PLK1 – Serine/threonine-protein kinase PLK, Chlorocebus sabaeus [A0A0D9R331]

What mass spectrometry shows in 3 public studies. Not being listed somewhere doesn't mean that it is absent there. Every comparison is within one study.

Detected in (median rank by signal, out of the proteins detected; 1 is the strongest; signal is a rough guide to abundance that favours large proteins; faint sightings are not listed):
- COS-7 cells: no. 1800 of 7900 (1 study)
- Vero E6 cells: no. 1500 of 5100 (2 studies, 1400 to 1600)
- Vero E6 cells (Chlorocebus sabaeus with Severe acute respiratory syndrome coronavirus 2): no. 1900 of 5200 (2 studies, 810 to 2900)

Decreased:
- SARS-CoV-2 infection (24 h) vs mock, in Vero E6 African green monkey kidney cells: 1.7-fold (n=3)